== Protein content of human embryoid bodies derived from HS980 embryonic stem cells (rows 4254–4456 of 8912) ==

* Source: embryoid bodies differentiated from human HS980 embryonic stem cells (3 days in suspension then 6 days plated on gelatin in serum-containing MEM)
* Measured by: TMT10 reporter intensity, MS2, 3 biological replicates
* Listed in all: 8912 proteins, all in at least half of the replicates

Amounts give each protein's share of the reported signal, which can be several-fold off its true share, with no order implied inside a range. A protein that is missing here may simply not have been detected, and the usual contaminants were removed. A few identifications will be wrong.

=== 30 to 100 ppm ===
* ABHD16A, Phosphatidylserine lipase ABHD16A
* ABI1, Abl interactor 1
* ABRAXAS1, BRCA1-A complex subunit Abraxas 1
* ACP2, Lysosomal acid phosphatase
* AFM, Afamin
* AIDA, Axin interactor, dorsalization-associated protein
* ALKBH5, RNA demethylase ALKBH5
* ALS2, Alsin
* ANP32E, Acidic leucine-rich nuclear phosphoprotein 32 family member E
* AP2S1, AP-2 complex subunit sigma
* APIP, Methylthioribulose-1-phosphate dehydratase
* ARIH2, E3 ubiquitin-protein ligase ARIH2
* ATG3, Ubiquitin-like-conjugating enzyme ATG3
* ATP11A, Phospholipid-transporting ATPase IH
* ATPAF1, ATP synthase mitochondrial F1 complex assembly factor 1
* B3GAT3, Galactosylgalactosylxylosylprotein 3-beta-glucuronosyltransferase 3
* BACH1, Transcription regulator protein BACH1
* BCKDHB, 2-oxoisovalerate dehydrogenase subunit beta, mitochondrial
* BLVRB, Flavin reductase (NADPH)
* C18orf32, UPF0729 protein C18orf32
* CABIN1, Calcineurin-binding protein cabin-1
* CACNA2D1, Voltage-dependent calcium channel subunit alpha-2/delta-1
* CBFB, Core-binding factor subunit beta
* CCDC12, Coiled-coil domain-containing protein 12
* CCNB1, G2/mitotic-specific cyclin-B1
* CCNL2, Cyclin-L2
* CCNT1, Cyclin-T1
* CD248, Endosialin
* CDC42BPA, Serine/threonine-protein kinase MRCK alpha
* CDK16, Cyclin-dependent kinase 16
* CDK5RAP1, Mitochondrial tRNA methylthiotransferase CDK5RAP1
* CEP350, Centrosome-associated protein 350
* CGGBP1, CGG triplet repeat-binding protein 1
* CHMP6, Charged multivesicular body protein 6
* CLK3, Dual specificity protein kinase CLK3
* COL11A1, Collagen alpha-1(XI) chain
* COPS7A, COP9 signalosome complex subunit 7a
* COPS7B, COP9 signalosome complex subunit 7b
* CRYZL1, Quinone oxidoreductase-like protein 1
* CYFIP2, Cytoplasmic FMR1-interacting protein 2
* DAXX, Death domain-associated protein 6
* DCTN6, Dynactin subunit 6
* DDHD1, Phospholipase DDHD1
* DDX28, Probable ATP-dependent RNA helicase DDX28
* DHX32, Putative pre-mRNA-splicing factor ATP-dependent RNA helicase DHX32
* DHX33, ATP-dependent RNA helicase DHX33
* DNAAF2, Protein kintoun
* DNAJB4, DnaJ homolog subfamily B member 4
* DNPEP, Aspartyl aminopeptidase
* DR1, Protein Dr1
* EDRF1, Erythroid differentiation-related factor 1
* EMC10, ER membrane protein complex subunit 10
* EPHA1, Ephrin type-A receptor 1
* ERAL1, GTPase Era, mitochondrial
* EXOSC5, Exosome complex component RRP46
* FAM120C, Constitutive coactivator of PPAR-gamma-like protein 2
* FAM193A, Protein FAM193A
* FAM83G, Protein FAM83G
* FBXW11, F-box/WD repeat-containing protein 11
* FIS1, Mitochondrial fission 1 protein
* FLT1, Vascular endothelial growth factor receptor 1
* GCC1, GRIP and coiled-coil domain-containing protein 1
* GINS2, DNA replication complex GINS protein PSF2
* GK/GK3, Glycerol kinase
* GNA12, Guanine nucleotide-binding protein subunit alpha-12
* GNB1L, Guanine nucleotide-binding protein subunit beta-like protein 1
* GNG12, Guanine nucleotide-binding protein G(I)/G(S)/G(O) subunit gamma-12
* GOLM2, Protein GOLM2
* GOLT1B, Vesicle transport protein GOT1B
* GPR107, Protein GPR107
* GRHL1, Grainyhead-like protein 1 homolog
* GTF2E1, General transcription factor IIE subunit 1
* GTF3C5, General transcription factor 3C polypeptide 5
* HAGH, Hydroxyacylglutathione hydrolase, mitochondrial
* HAUS1, HAUS augmin-like complex subunit 1
* HCCS, Holocytochrome c-type synthase
* HDAC3, Histone deacetylase 3
* HECTD4, Probable E3 ubiquitin-protein ligase HECTD4
* HGH1, Protein HGH1 homolog
* HSPA13, Heat shock 70 kDa protein 13
* IFIT5, Interferon-induced protein with tetratricopeptide repeats 5
* IMPACT, Protein IMPACT
* INPP5A, Inositol polyphosphate-5-phosphatase A
* INSYN2B, Protein INSYN2B
* INTS11, Integrator complex subunit 11
* IRAK4, Interleukin-1 receptor-associated kinase 4
* IRF6, Interferon regulatory factor 6
* ISOC1, Isochorismatase domain-containing protein 1
* KALRN, Kalirin
* KDM2A, Lysine-specific demethylase 2A
* KDM4B, Lysine-specific demethylase 4B
* KDM6A, Lysine-specific demethylase 6A
* L1RE1, LINE-1 retrotransposable element ORF1 protein
* L3MBTL2, Lethal(3)malignant brain tumor-like protein 2
* LAMTOR2, Ragulator complex protein LAMTOR2
* LNPEP, Leucyl-cystinyl aminopeptidase
* MAPK7, Mitogen-activated protein kinase 7
* MED25, Mediator of RNA polymerase II transcription subunit 25
* MED6, Mediator of RNA polymerase II transcription subunit 6
* MEMO1, Protein MEMO1
* MGMT, Methylated-DNA--protein-cysteine methyltransferase
* MID1IP1, Mid1-interacting protein 1
* MIEN1, Migration and invasion enhancer 1
* MOB2, MOB kinase activator 2
* MRM3, rRNA methyltransferase 3, mitochondrial
* MROH1, Maestro heat-like repeat-containing protein family member 1
* MRPL10, Large ribosomal subunit protein uL10m
* MRPL20, Large ribosomal subunit protein bL20m
* MRPS16, Small ribosomal subunit protein bS16m
* MTMR2, Phosphatidylinositol-3,5-bisphosphate 3-phosphatase MTMR2
* MTX2, Metaxin-2
* MYG1, MYG1 exonuclease
* NCOA4, Nuclear receptor coactivator 4
* NDUFA13, NADH dehydrogenase [ubiquinone] 1 alpha subcomplex subunit 13
* NIPA2, Magnesium transporter NIPA2
* NSMCE1, Non-structural maintenance of chromosomes element 1 homolog
* NSUN6, tRNA (cytosine(72)-C(5))-methyltransferase NSUN6
* NUDT15, Nucleotide triphosphate diphosphatase NUDT15
* NUDT16L1, Tudor-interacting repair regulator protein
* ODR4, Protein odr-4 homolog
* OS9, Protein OS-9
* OSBPL1A, Oxysterol-binding protein-related protein 1
* PCCB, Propionyl-CoA carboxylase beta chain, mitochondrial
* PDE3A, cGMP-inhibited 3',5'-cyclic phosphodiesterase 3A
* PDRG1, p53 and DNA damage-regulated protein 1
* PEG3, Paternally-expressed gene 3 protein
* PIP5K1A, Phosphatidylinositol 4-phosphate 5-kinase type-1 alpha
* PLA2G15, Lysosomal phospholipase A and acyltransferase
* PLTP, Phospholipid transfer protein
* POLR1D, DNA-directed RNA polymerases I and III subunit RPAC2
* POMP, Proteasome maturation protein
* PPP6R2, Serine/threonine-protein phosphatase 6 regulatory subunit 2
* PREB, Guanine nucleotide-exchange factor SEC12
* PRKCI, Protein kinase C iota type
* PTRH2, Peptidyl-tRNA hydrolase 2, mitochondrial
* R3HCC1L, Coiled-coil domain-containing protein R3HCC1L
* RABL2B/RABL2A, Rab-like protein 2B
* RAMAC/RAMACL, RNA guanine-N7 methyltransferase activating subunit
* RCC1L, RCC1-like G exchanging factor-like protein
* RENBP, N-acylglucosamine 2-epimerase
* RHOB, Rho-related GTP-binding protein RhoB
* RIOX2, Ribosomal oxygenase 2
* RNF31, E3 ubiquitin-protein ligase RNF31
* RPL37, Large ribosomal subunit protein eL37
* RRP7A, Ribosomal RNA-processing protein 7 homolog A
* RTN1, Reticulon-1
* SCD, Stearoyl-CoA desaturase
* SDC1, Syndecan-1
* SDC2, Syndecan-2
* SELENOH, Selenoprotein H
* SH3BGRL3, SH3 domain-binding glutamic acid-rich-like protein 3
* SIRT2, NAD-dependent protein deacetylase sirtuin-2
* SKP2, S-phase kinase-associated protein 2
* SLX9, Ribosome biogenesis protein SLX9 homolog
* SMG8, Nonsense-mediated mRNA decay factor SMG8
* SMPDL3B, Acid sphingomyelinase-like phosphodiesterase 3b
* SORBS1, Sorbin and SH3 domain-containing protein 1
* SPAST, Spastin
* SRA1, Steroid receptor RNA activator 1
* SRR, Serine racemase
* STK39, STE20/SPS1-related proline-alanine-rich protein kinase
* STON2, Stonin-2
* STX8, Syntaxin-8
* SUN2, SUN domain-containing protein 2
* SUZ12, Polycomb protein SUZ12
* SYNJ1, Synaptojanin-1
* SYNJ2BP, Synaptojanin-2-binding protein
* TASOR2, Protein TASOR 2
* TBC1D10A, TBC1 domain family member 10A
* TCP11L1, T-complex protein 11-like protein 1
* TERF2, Telomeric repeat-binding factor 2
* TGFBRAP1, Transforming growth factor-beta receptor-associated protein 1
* TIMM21, Mitochondrial import inner membrane translocase subunit Tim21
* TMEM165, Putative divalent cation/proton antiporter TMEM165
* TMEM205, Transmembrane protein 205
* TMEM9, Proton-transporting V-type ATPase complex assembly regulator TMEM9
* TNFAIP3, Tumor necrosis factor alpha-induced protein 3
* TRIM32, E3 ubiquitin-protein ligase TRIM32
* TRMT112, Multifunctional methyltransferase subunit TRM112-like protein
* TRPT1, tRNA 2'-phosphotransferase 1
* TTF1, Transcription termination factor 1
* TTN, Titin
* TYMS, Thymidylate synthase
* UBAC1, Ubiquitin-associated domain-containing protein 1
* UBE2D1/UBE2D4, Ubiquitin-conjugating enzyme E2 D1
* UBL7, Ubiquitin-like protein 7
* UBQLN4, Ubiquilin-4
* UQCRH/UQCRHL, Cytochrome b-c1 complex subunit 6, mitochondrial
* USP32, Ubiquitin carboxyl-terminal hydrolase 32
* VANGL1, Vang-like protein 1
* VASN, Vasorin
* VPS26B, Vacuolar protein sorting-associated protein 26B
* VPS52, Vacuolar protein sorting-associated protein 52 homolog
* WBP4, WW domain-binding protein 4
* WDR59, GATOR2 complex protein WDR59
* WDR6, tRNA (34-2'-O)-methyltransferase regulator WDR6
* WDR62, WD repeat-containing protein 62
* XPO6, Exportin-6
* YEATS4, YEATS domain-containing protein 4
* YJU2, Splicing factor YJU2
* ZDHHC20, Palmitoyltransferase ZDHHC20
* ZNF330, Zinc finger protein 330
* ZNF483, Zinc finger protein 483